## IFN-gamma stimulation of human keratinocyte lines: metabolite changes in positive-mode LC-MS

Three human keratinocyte lines (BS4, HAHA and PAK) were stimulated with interferon-gamma or left untreated, and cell extracts were profiled by reversed-phase LC-MS in positive ion mode. IFN-gamma is elevated in psoriatic skin and induces many genes in keratinocytes, including IDO1, which breaks tryptophan down to kynurenine. Each line provides one treated and one untreated sample.

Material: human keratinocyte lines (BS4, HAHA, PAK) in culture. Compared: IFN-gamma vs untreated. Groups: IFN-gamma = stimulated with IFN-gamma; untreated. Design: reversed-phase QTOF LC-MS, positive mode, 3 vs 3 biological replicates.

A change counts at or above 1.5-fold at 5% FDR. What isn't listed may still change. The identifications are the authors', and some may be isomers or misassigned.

Of 85 compounds tested, 3 were higher and 1 lower in “IFN-gamma” than in “untreated”.

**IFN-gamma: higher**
5'-Deoxyadenosine: 8.6x; Kynurenine: 8.1x; N-Acetylglutamic acid: 3.2x.

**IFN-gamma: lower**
UDP-N-acetylgalactosamine: 5.5x.

Kynurenine rises about eight-fold, consistent with IDO1 induction by IFN-gamma. 5'-Deoxyadenosine is a by-product of radical S-adenosylmethionine enzymes, a family that includes the interferon-induced antiviral protein viperin, which may explain its increase. UDP-N-acetylgalactosamine falls.